**ST8SIA3 – Alpha-N-acetylneuraminate alpha-2,8-sialyltransferase ST8SIA3 in Homo sapiens [O43173]**

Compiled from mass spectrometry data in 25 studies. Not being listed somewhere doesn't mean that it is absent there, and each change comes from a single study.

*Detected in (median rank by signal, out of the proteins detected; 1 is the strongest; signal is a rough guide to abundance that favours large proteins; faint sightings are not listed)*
cerebrospinal fluid: no. 690 of 1300 (5 studies, 570 to 970)
COR-L24 cells: no. 2000 of 8500 (1 study)
TT cells: no. 3400 of 8100 (1 study)
iPSC-derived dopaminergic neurons: no. 4300 of 8800 (1 study)
dentate gyrus: no. 3400 of 4900 (1 study)
induced neurons: no. 4600 of 8000 (2 studies, 3300 to 5800)
SH-SY5Y cells: no. 5000 of 9000 (2 studies, 4800 to 5200)
prefrontal cortex: no. 5000 of 8500 (1 study)
NB1 cells: no. 5100 of 8300 (2 studies, 4600 to 5600)
pancreatic islets: no. 4600 of 6900 (1 study)
medulloblastoma: no. 5400 of 8200 (1 study)
medulloblastoma tumor: no. 5500 of 8300 (1 study)
Merkel cell carcinoma xenograft tumor (Homo sapiens with Mus musculus): no. 6400 of 11000 (1 study)
Mast97 cells: no. 5900 of 8700 (1 study)
KCNR cells: no. 6000 of 8700 (1 study)
MAST109 cells: no. 6000 of 8700 (1 study)
D283 Med cells: no. 6400 of 9600 (1 study)

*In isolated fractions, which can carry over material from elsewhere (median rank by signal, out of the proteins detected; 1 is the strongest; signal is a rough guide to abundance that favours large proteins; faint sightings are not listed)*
neuroblastoma xenograft, plasma membrane: no. 1300 of 4400 (1 study)

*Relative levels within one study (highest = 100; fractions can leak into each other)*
COR-L24 cells 100, TT cells 40

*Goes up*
10-week cortical organoids differentiated from human induced pluripotent stem cells vs human induced pluripotent stem cells (UCLiOO017-A-1 line) | cortical organoids (IDMA medium) vs undifferentiated iPSCs | quantified only in IDMA organoid (n=3)
10-week cortical organoids differentiated from human induced pluripotent stem cells vs human induced pluripotent stem cells (UCLiOO017-A-1 line) | cortical organoids (BrainPhys medium) vs undifferentiated iPSCs | quantified only in BrainPhys organoid (n=3)
human hiPSC-derived Ngn2-induced neurons vs human hiPSCs | Ngn2-induced neurons (18 days) vs hiPSCs | 5x (n=2)
H9 human embryonic stem cells differentiating into induced neurons by NGN2 induction | day 4 vs day 0 of neuronal differentiation | 1.5x (n=2)
H9 human embryonic stem cells differentiating into induced neurons by NGN2 induction | day 6 vs day 0 of neuronal differentiation | 2.5x (n=2)
H9 human embryonic stem cells differentiating into induced neurons by NGN2 induction | day 8 vs day 0 of neuronal differentiation | 3x (n=2)
H9 human embryonic stem cells differentiating into induced neurons by NGN2 induction | day 10 vs day 0 of neuronal differentiation | 3x (n=2)
H9 human embryonic stem cells differentiating into induced neurons by NGN2 induction | day 12 vs day 0 of neuronal differentiation | 3x (n=2)
human H9 embryonic stem cell-derived induced neurons at day 20 of differentiation | ATG12 knockout vs wild type | 1.3x (n=4)
human iPSC-derived cells carrying doxycycline-inducible NGN2, cultured feeder-free | day 7 of neuronal induction vs undifferentiated iPSCs | 1.7x (n=3)
human iPSC-derived cells carrying doxycycline-inducible NGN2, cultured feeder-free | day 14 of neuronal induction vs undifferentiated iPSCs | 2.5x (n=3)
human KOLF2.1J iPSCs differentiated into neurons in culture | day 3 of neuronal differentiation vs undifferentiated iPSCs | 4.5x (n=5)
human KOLF2.1J iPSCs differentiated into neurons in culture | day 7 of neuronal differentiation vs undifferentiated iPSCs | 5.1x (n=5)
human KOLF2.1J iPSCs differentiated into neurons in culture | day 10 of neuronal differentiation vs undifferentiated iPSCs | 3.8x (n=5)
human KOLF2.1J iPSCs differentiated into neurons in culture | day 14 of neuronal differentiation vs undifferentiated iPSCs | 5.1x (n=5); this study has 2 more such comparisons
human SH-SY5Y neuroblastoma cells | differentiated vs undifferentiated, wild type | quantified only in Diff WT (n=3)

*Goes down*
H9 human embryonic stem cells differentiating into induced neurons by NGN2 induction | day 1 vs day 0 of neuronal differentiation | 2.1x (n=2)
H9 human embryonic stem cells differentiating into induced neurons by NGN2 induction | day 2 vs day 0 of neuronal differentiation | 2.5x (n=2)

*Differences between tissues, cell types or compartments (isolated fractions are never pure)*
Homo sapiens cerebrospinal fluid | extracellular vesicles vs input CSF | 6.8x higher (n=2, technical repeats)